Title: Protein differences between human SCC-25 and HSC-6 oral squamous carcinoma cell lines (1 to 264 of 1584)

Two human oral squamous cell carcinoma lines, SCC-25 and HSC-6, were each lysed, digested separately with trypsin, GluC and AspN, and the pooled digests were analysed by data-independent acquisition with beam-type (HCD) fragmentation. The comparison contrasts the two lines as a whole; they derive from different tumours, so differences reflect each line's origin and history rather than any single factor.

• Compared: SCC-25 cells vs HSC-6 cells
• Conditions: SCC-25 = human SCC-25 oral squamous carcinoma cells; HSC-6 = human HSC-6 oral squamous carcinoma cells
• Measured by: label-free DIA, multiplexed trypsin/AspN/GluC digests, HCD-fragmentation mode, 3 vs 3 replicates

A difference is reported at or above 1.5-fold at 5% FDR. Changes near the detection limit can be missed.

Of 3264 proteins compared, 853 were higher and 731 lower in “SCC-25” than in “HSC-6”.

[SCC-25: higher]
Keratin, type II cytoskeletal 6B (KRT6B): 350×, 3/3 agree; Translocator protein (TSPO): 170×, 3/3 agree; Aldo-keto reductase family 1 member C2 (AKR1C2): 73×, 3/3 agree; Thymidine phosphorylase (TYMP): 35×, 3/3 agree; Keratin, type I cytoskeletal 19 (KRT19): 33×, 3/3 agree; Tenascin (TNC): 30×, 3/3 agree; PDZ and LIM domain protein 4 (PDLIM4): 28×, 3/3 agree; Galectin-1 (LGALS1): 28×, 3/3 agree; Keratin, type I cytoskeletal 16 (KRT16): 24×, 3/3 agree; Vimentin (VIM): 20×, 3/3 agree; Antigen peptide transporter 1 (TAP1): 19×, 3/3 agree; Signal transducing adapter molecule 1 (STAM): 17×, 3/3 agree; HLA class I histocompatibility antigen, A alpha chain (HLA-A): 17×, 3/3 agree; HLA class I histocompatibility antigen, B alpha chain (HLA-B): 17×, 3/3 agree; Stromal cell-derived factor 2 (SDF2): 16×, 3/3 agree; UV excision repair protein RAD23 homolog A (RAD23A): 15×, 3/3 agree; Keratin, type II cytoskeletal 6A (KRT6A): 14×, 3/3 agree; Keratin, type I cytoskeletal 14 (KRT14): 14×, 3/3 agree; Protein NDRG1 (NDRG1): 13×, 3/3 agree; Cysteine and glycine-rich protein 2 (CSRP2): 13×, 3/3 agree; HLA class I histocompatibility antigen, C alpha chain (HLA-C): 13×, 3/3 agree.
PDZ and LIM domain protein 1 (PDLIM1): 13×, 3/3 agree; Protein S100-A2 (S100A2): 12×, 3/3 agree; EKC/KEOPS complex subunit GON7 (GON7): 12×, 3/3 agree; Ly6/PLAUR domain-containing protein 3 (LYPD3): 11×, 3/3 agree; Tapasin (TAPBP): 11×, 3/3 agree; Heat shock protein beta-1 (HSPB1): 11×, 3/3 agree; Calcium-binding and coiled-coil domain-containing protein 2 (CALCOCO2): 11×, 3/3 agree; 1-phosphatidylinositol 4,5-bisphosphate phosphodiesterase beta-3 (PLCB3): 11×, 3/3 agree; tRNA (guanine(37)-N(1))-methyltransferase (TRMT5): 11×, 3/3 agree; Choline-phosphate cytidylyltransferase A (PCYT1A): 10×, 3/3 agree; Acyl-coenzyme A thioesterase 1 (ACOT1): 9.7×, 3/3 agree; Surfeit locus protein 2 (SURF2): 9.6×, 3/3 agree; Transducin beta-like protein 2 (TBL2): 9.5×, 3/3 agree; Thrombospondin-1 (THBS1): 9.4×, 3/3 agree; Ras-related protein Rab-6A (RAB6A): 9.3×, 3/3 agree; Dr1-associated corepressor (DRAP1): 9.2×, 3/3 agree; Synaptic vesicle membrane protein VAT-1 homolog (VAT1): 9×, 3/3 agree; Integrin alpha-5 (ITGA5): 8.8×, 3/3 agree; Amine oxidase [flavin-containing] A (MAOA): 8.7×, 3/3 agree; Keratin, type I cytoskeletal 17 (KRT17): 8.7×, 3/3 agree; Uridine phosphorylase 1 (UPP1): 8.6×, 3/3 agree.
Liprin-alpha-1 (PPFIA1): 8.6×, 3/3 agree; tRNA (guanine(26)-N(2))-dimethyltransferase (TRMT1): 8.6×, 3/3 agree; EKC/KEOPS complex subunit TPRKB (TPRKB): 8.5×, 3/3 agree; Protein AHNAK2 (AHNAK2): 8.5×, 3/3 agree; Procathepsin L (CTSL): 8.4×, 3/3 agree; Protein PRR14L (PRR14L): 8.3×, 3/3 agree; Major vault protein (MVP): 8.2×, 3/3 agree; Peroxiredoxin-like 2A (PRXL2A): 8.2×, 3/3 agree; Transmembrane 9 superfamily member 1 (TM9SF1): 8.2×, 3/3 agree; GDH/6PGL endoplasmic bifunctional protein (H6PD): 8.2×, 3/3 agree; Interferon-induced 35 kDa protein (IFI35): 8.1×, 3/3 agree; Peptidyl-prolyl cis-trans isomerase FKBP9 (FKBP9): 8.1×, 3/3 agree; Low-density lipoprotein receptor (LDLR): 8.1×, 3/3 agree; Bcl-2 homologous antagonist/killer (BAK1): 8.1×, 3/3 agree; RNA 3'-terminal phosphate cyclase (RTCA): 8×, 3/3 agree; C-Jun-amino-terminal kinase-interacting protein 4 (SPAG9): 7.8×, 2/2 agree; Keratin, type II cytoskeletal 3 (KRT3): 7.7×, 3/3 agree; Beta-2-microglobulin (B2M): 7.6×, 3/3 agree; Macrophage-capping protein (CAPG): 7.6×, 3/3 agree; Calcium-binding protein 39 (CAB39): 7.5×, 3/3 agree; Tissue factor (F3): 7.4×, 3/3 agree.
Peptidyl-prolyl cis-trans isomerase FKBP14 (FKBP14): 7.3×, 3/3 agree; Peroxisomal bifunctional enzyme (EHHADH): 7.2×, 3/3 agree; Pre-mRNA-splicing factor 38B (PRPF38B): 7×, 3/3 agree.

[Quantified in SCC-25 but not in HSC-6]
Galectin-7 (LGALS7): 3/3 replicates; Reticulocalbin-3 (RCN3): 3/3 replicates; Desmoglein-3 (DSG3): 3/3 replicates; Superoxide dismutase [Mn], mitochondrial (SOD2): 3/3 replicates; ADP-ribose glycohydrolase MACROD1 (MACROD1): 3/3 replicates; Chondroitin sulfate proteoglycan 4 (CSPG4): 3/3 replicates; Cell surface glycoprotein MUC18 (MCAM): 3/3 replicates; Creatine kinase B-type (CKB): 3/3 replicates; Ribosome maturation protein SBDS (SBDS): 3/3 replicates; Schlafen family member 5 (SLFN5): 3/3 replicates; Proteasome subunit beta type-9 (PSMB9): 3/3 replicates; Myeloid-associated differentiation marker (MYADM): 3/3 replicates; Anoctamin-1 (ANO1): 3/3 replicates; Large neutral amino acids transporter small subunit 2 (SLC7A8): 3/3 replicates; 4-hydroxyphenylpyruvate dioxygenase-like protein (HPDL): 3/3 replicates; Equilibrative nucleobase transporter 1 (SLC43A3): 3/3 replicates; Lymphocyte-specific protein 1 (LSP1): 3/3 replicates; Apolipoprotein E (APOE): 3/3 replicates; Ras-related protein Rab-9A (RAB9A): 3/3 replicates; Ras-related protein R-Ras (RRAS): 3/3 replicates; Teneurin-2 (TENM2): 3/3 replicates; 2'-5'-oligoadenylate synthase 2 (OAS2): 3/3 replicates; Arginase-2, mitochondrial (ARG2): 3/3 replicates; Pro-cathepsin H (CTSH): 3/3 replicates.
Ubiquitin carboxyl-terminal hydrolase isozyme L1 (UCHL1): 3/3 replicates; Microsomal glutathione S-transferase 1 (MGST1): 3/3 replicates; Protein jagged-1 (JAG1): 3/3 replicates; Rho-related GTP-binding protein RhoB (RHOB): 3/3 replicates; Prostaglandin G/H synthase 2 (PTGS2): 3/3 replicates; Ufm1-specific protease 2 (UFSP2): 3/3 replicates; Guanine nucleotide-binding protein subunit beta-4 (GNB4): 3/3 replicates; Selenoprotein H (SELENOH): 3/3 replicates; Parathymosin (PTMS): 3/3 replicates; Sulfhydryl oxidase 2 (QSOX2): 3/3 replicates; Prenylated Rab acceptor protein 1 (RABAC1): 3/3 replicates; Xyloside xylosyltransferase 1 (XXYLT1): 3/3 replicates; Maleylacetoacetate isomerase (GSTZ1): 3/3 replicates; Keratin, type II cytoskeletal 6C (KRT6C): 3/3 replicates; Retinaldehyde dehydrogenase 3 (ALDH1A3): 3/3 replicates; Programmed cell death protein 4 (PDCD4): 3/3 replicates; Smoothelin (SMTN): 3/3 replicates; Peptidyl-prolyl cis-trans isomerase FKBP11 (FKBP11): 3/3 replicates; Epoxide hydrolase 1 (EPHX1): 3/3 replicates; Aldo-keto reductase family 1 member C1 (AKR1C1): 3/3 replicates; Secreted frizzled-related protein 1 (SFRP1): 3/3 replicates; Proteasome subunit beta type-8 (PSMB8): 3/3 replicates; 5'-nucleotidase domain-containing protein 1 (NT5DC1): 3/3 replicates; Poly(A) RNA polymerase, mitochondrial (MTPAP): 3/3 replicates.
Pro-neuregulin-1, membrane-bound isoform (NRG1): 3/3 replicates; Patatin-like phospholipase domain-containing protein 4 (PNPLA4): 3/3 replicates; Sodium-coupled neutral amino acid transporter 5 (SLC38A5): 3/3 replicates; Lysosomal alpha-glucosidase (GAA): 3/3 replicates; 2'-5'-oligoadenylate synthase 1 (OAS1): 3/3 replicates; Cocaine esterase (CES2): 3/3 replicates; Visinin-like protein 1 (VSNL1): 3/3 replicates; Dickkopf-related protein 3 (DKK3): 3/3 replicates; Plasminogen activator inhibitor 1 (SERPINE1): 3/3 replicates; Insulin-like growth factor-binding protein 3 (IGFBP3): 3/3 replicates; Neutral amino acid transporter A (SLC1A4): 3/3 replicates; Sigma non-opioid intracellular receptor 1 (SIGMAR1): 3/3 replicates; Myelin protein zero-like protein 2 (MPZL2): 3/3 replicates; Epsin-1 (EPN1): 3/3 replicates; V-type immunoglobulin domain-containing suppressor of T-cell activation (VSIR): 3/3 replicates; UDP-glucuronosyltransferase 1A10 (UGT1A10): 3/3 replicates; Pseudouridylate synthase 7 homolog (PUS7): 3/3 replicates; Dihydroxyacetone phosphate acyltransferase (GNPAT): 3/3 replicates.

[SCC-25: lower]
Delta(3,5)-Delta(2,4)-dienoyl-CoA isomerase, mitochondrial (ECH1): 12×, 3/3 agree; D-3-phosphoglycerate dehydrogenase (PHGDH): 12×, 3/3 agree; Periplakin (PPL): 12×, 3/3 agree; Keratin, type I cytoskeletal 18 (KRT18): 12×, 3/3 agree; Keratin, type II cytoskeletal 75 (KRT75): 9.6×, 3/3 agree; Keratin, type II cytoskeletal 8 (KRT8): 9.5×, 3/3 agree; Thioredoxin reductase 1, cytoplasmic (TXNRD1): 9.3×, 2/2 agree; Probable serine carboxypeptidase CPVL (CPVL): 9.2×, 3/3 agree; 2',5'-phosphodiesterase 12 (PDE12): 8.8×, 2/2 agree; PC4 and SFRS1-interacting protein (PSIP1): 7.9×, 3/3 agree; Tumor protein D52 (TPD52): 7.3×, 3/3 agree; Transcriptional enhancer factor TEF-1 (TEAD1): 7.1×, 3/3 agree; Nucleolar and spindle-associated protein 1 (NUSAP1): 6.8×, 2/2 agree; Histone acetyltransferase KAT7 (KAT7): 6.7×, 2/2 agree; Epithelial cell adhesion molecule (EPCAM): 6.3×, 3/3 agree; Gamma-glutamylcyclotransferase (GGCT): 6.3×, 3/3 agree; Monocarboxylate transporter 4 (SLC16A3): 6.3×, 3/3 agree; Mitotic interactor and substrate of PLK1 (MISP): 6.2×, 3/3 agree; Astrocytic phosphoprotein PEA-15 (PEA15): 6.1×, 2/2 agree; Zinc finger protein 687 (ZNF687): 6×, 3/3 agree; Stromal cell-derived factor 2-like protein 1 (SDF2L1): 5.8×, 3/3 agree; Chromatin assembly factor 1 subunit A (CHAF1A): 5.7×, 2/2 agree; Retinoic acid-induced protein 3 (GPRC5A): 5.6×, 3/3 agree; Fatty acid synthase (FASN): 5.6×, 3/3 agree.
Mannose-P-dolichol utilization defect 1 protein (MPDU1): 5.6×, 3/3 agree; Kinesin-like protein KIF2C (KIF2C): 5.5×, 3/3 agree; tRNA (uracil-5-)-methyltransferase homolog A (TRMT2A): 5.5×, 2/2 agree; Glyoxylate reductase/hydroxypyruvate reductase (GRHPR): 5.4×, 3/3 agree; Thioredoxin reductase 2, mitochondrial (TXNRD2): 5.4×, 3/3 agree; Focal adhesion kinase 1 (PTK2): 5.4×, 2/2 agree; Ubiquitin-conjugating enzyme E2 L3 (UBE2L3): 5.3×, 3/3 agree; Cytokine-like nuclear factor N-PAC (GLYR1): 5.2×, 3/3 agree; Structural maintenance of chromosomes flexible hinge domain-containing protein 1 (SMCHD1): 5×, 3/3 agree; Ras-related protein R-Ras2 (RRAS2): 5×, 3/3 agree; Ran-specific GTPase-activating protein (RANBP1): 4.9×, 3/3 agree; Centrin-2 (CETN2): 4.9×, 2/2 agree; Protein CREG1 (CREG1): 4.9×, 2/2 agree; E3 ubiquitin-protein ligase UHRF1 (UHRF1): 4.8×, 3/3 agree; Glucose-6-phosphate 1-dehydrogenase (G6PD): 4.6×, 3/3 agree; Lysine-specific demethylase 2A (KDM2A): 4.6×, 3/3 agree; Negative elongation factor A (NELFA): 4.5×, 3/3 agree; Mitochondrial import receptor subunit TOM34 (TOMM34): 4.5×, 3/3 agree; GPI-anchor transamidase component PIGT (PIGT): 4.5×, 3/3 agree; 14 kDa phosphohistidine phosphatase (PHPT1): 4.5×, 3/3 agree; Clathrin light chain A (CLTA): 4.4×, 3/3 agree; ATPase family AAA domain-containing protein 2 (ATAD2): 4.4×, 3/3 agree; Glutathione synthetase (GSS): 4.2×, 2/2 agree; Cytochrome c oxidase assembly protein COX11, mitochondrial (COX11): 4.2×, 2/2 agree.
Ubiquitin-conjugating enzyme E2 C (UBE2C): 4.2×, 2/2 agree; Ribosome production factor 1 (RPF1): 4.2×, 3/3 agree; Isocitrate dehydrogenase [NAD] subunit gamma, mitochondrial (IDH3G): 4.1×, 3/3 agree; Histone H2B type 2-F (H2BC18): 4.1×, 2/2 agree; Double-strand break repair protein MRE11 (MRE11): 4.1×, 3/3 agree; Methylosome subunit pICln (CLNS1A): 4×, 3/3 agree; LIM and SH3 domain protein 1 (LASP1): 4×, 3/3 agree; Gasdermin-D (GSDMD): 4×, 3/3 agree; Copine-3 (CPNE3): 4×, 3/3 agree; Alpha-adducin (ADD1): 3.9×, 3/3 agree; Insulin-like growth factor 2 mRNA-binding protein 1 (IGF2BP1): 3.9×, 3/3 agree; Corrinoid adenosyltransferase MMAB (MMAB): 3.9×, 3/3 agree; Choline transporter-like protein 2 (SLC44A2): 3.9×, 2/2 agree; Afadin (AFDN): 3.8×, 3/3 agree; Gamma-glutamyl hydrolase (GGH): 3.8×, 3/3 agree; Integrator complex subunit 9 (INTS9): 3.8×, 3/3 agree; Chromosome-associated kinesin KIF4A (KIF4A): 3.8×, 3/3 agree; Lamin-B2 (LMNB2): 3.7×, 3/3 agree.

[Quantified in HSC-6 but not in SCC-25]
Anterior gradient protein 2 homolog (AGR2): 3/3 replicates; Neural cell adhesion molecule L1 (L1CAM): 3/3 replicates; Band 4.1-like protein 2 (EPB41L2): 3/3 replicates; 4-aminobutyrate aminotransferase, mitochondrial (ABAT): 3/3 replicates; Thiol S-methyltransferase TMT1A (TMT1A): 3/3 replicates; Acylamino-acid-releasing enzyme (APEH): 3/3 replicates; Alkaline phosphatase, placental type (ALPP): 3/3 replicates; RNA-binding protein 47 (RBM47): 3/3 replicates; LIM domain only protein 7 (LMO7): 3/3 replicates; Ubiquinol-cytochrome-c reductase complex assembly factor 3 (UQCC3): 3/3 replicates; Nuclear receptor corepressor 1 (NCOR1): 3/3 replicates; rRNA methyltransferase 1, mitochondrial (MRM1): 3/3 replicates.
Isovaleryl-CoA dehydrogenase, mitochondrial (IVD): 3/3 replicates; Transcription factor BTF3 homolog 4 (BTF3L4): 3/3 replicates; Translation machinery-associated protein 7 (TMA7): 3/3 replicates; Biorientation of chromosomes in cell division protein 1-like 1 (BOD1L1): 3/3 replicates; Pericentriolar material 1 protein (PCM1): 3/3 replicates; RING-type E3 ubiquitin-protein ligase PPIL2 (PPIL2): 3/3 replicates; Uveal autoantigen with coiled-coil domains and ankyrin repeats (UACA): 3/3 replicates; Adipogenesis regulatory factor (ADIRF): 3/3 replicates; FAD-dependent oxidoreductase domain-containing protein 1 (FOXRED1): 3/3 replicates; Nitric oxide-associated protein 1 (NOA1): 3/3 replicates; Ribulose-phosphate 3-epimerase (RPE): 3/3 replicates; Phosphoribosyl pyrophosphate synthase-associated protein 2 (PRPSAP2): 3/3 replicates.
Solute carrier family 2, facilitated glucose transporter member 3 (SLC2A3): 3/3 replicates; Filamin-C (FLNC): 3/3 replicates; 3'(2'),5'-bisphosphate nucleotidase 1 (BPNT1): 3/3 replicates; Condensin complex subunit 3 (NCAPG): 3/3 replicates; Protein PALS2 (PALS2): 3/3 replicates; Dedicator of cytokinesis protein 7 (DOCK7): 3/3 replicates; Laminin subunit alpha-5 (LAMA5): 3/3 replicates; Synaptosomal-associated protein 29 (SNAP29): 3/3 replicates; Sperm-associated antigen 7 (SPAG7): 3/3 replicates; Dystroglycan 1 (DAG1): 3/3 replicates; Inhibitor of growth protein 5 (ING5): 3/3 replicates; Acireductone dioxygenase (ADI1): 3/3 replicates.
Acid ceramidase (ASAH1): 3/3 replicates; Atypical kinase COQ8B, mitochondrial (COQ8B): 3/3 replicates; NADH dehydrogenase [ubiquinone] 1 alpha subcomplex subunit 1 (NDUFA1): 3/3 replicates; Transmembrane protein 263 (TMEM263): 3/3 replicates; Phosphatidate cytidylyltransferase, mitochondrial (TAMM41): 3/3 replicates; Succinate-semialdehyde dehydrogenase, mitochondrial (ALDH5A1): 3/3 replicates; 3-oxoacyl-[acyl-carrier-protein] synthase, mitochondrial (OXSM): 3/3 replicates; PCNA-associated factor (PCLAF): 3/3 replicates; Sin3 histone deacetylase corepressor complex component SDS3 (SUDS3): 3/3 replicates; Endophilin-A2 (SH3GL1): 3/3 replicates; Aurora kinase A (AURKA): 3/3 replicates; Cysteine and glycine-rich protein 1 (CSRP1): 3/3 replicates.
Transmembrane protein 70, mitochondrial (TMEM70): 3/3 replicates; Heme A synthase COX15 (COX15): 3/3 replicates; E3 ubiquitin-protein ligase RNF114 (RNF114): 3/3 replicates; Probable cysteine--tRNA ligase, mitochondrial (CARS2): 3/3 replicates; Mitochondrial import inner membrane translocase subunit Tim29 (TIMM29): 3/3 replicates; Zinc finger protein 280C (ZNF280C): 3/3 replicates; Iron-sulfur cluster assembly factor IBA57, mitochondrial (IBA57): 3/3 replicates; RNA-binding protein 33 (RBM33): 3/3 replicates; TP53-regulated inhibitor of apoptosis 1 (TRIAP1): 3/3 replicates; Protein LRATD2 (LRATD2): 3/3 replicates; Protein Mis18-alpha (MIS18A): 3/3 replicates; Putative peptidyl-tRNA hydrolase PTRHD1 (PTRHD1): 3/3 replicates.
tRNA (adenine(58)-N(1))-methyltransferase, mitochondrial (TRMT61B): 3/3 replicates; Inosine triphosphate pyrophosphatase (ITPA): 3/3 replicates; NADP-dependent malic enzyme (ME1): 3/3 replicates; Insulin-degrading enzyme (IDE): 3/3 replicates; Ran-binding protein 9 (RANBP9): 3/3 replicates; High mobility group nucleosome-binding domain-containing protein 5 (HMGN5): 3/3 replicates.

SCC-25 carries far more of the stratified-squamous keratins KRT6B, KRT16 and KRT14, together with vimentin and the class I antigen-presentation machinery (HLA-A, -B, -C, TAP1, tapasin, and PSMB9, which was not detected in HSC-6). HSC-6 instead is richer in the simple-epithelial keratins KRT8 and KRT18, EPCAM and the serine-synthesis enzyme PHGDH.